**spectrin beta chain, non-erythrocytic 1 isoform X1 (XP_020943881.1), Sus scrofa**

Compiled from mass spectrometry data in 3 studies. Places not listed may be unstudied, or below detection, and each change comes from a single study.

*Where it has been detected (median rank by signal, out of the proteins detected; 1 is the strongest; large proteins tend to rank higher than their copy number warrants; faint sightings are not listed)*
heart — #80 of 1300 (2 studies, 60 to 99)
skeletal muscle (thigh) — #190 of 1700 (1 study)
skeletal muscle (upper arm) — #210 of 1600 (1 study)
skeletal muscle — #370 of 1800 (2 studies, 240 to 490)
muscle satellite cells — #460 of 2700 (1 study)

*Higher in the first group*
differentiated vs proliferating, DMD [satellite cells isolated from skeletal muscle of 3-day-old pigs and expanded in culture]: 1.6-fold (n=4)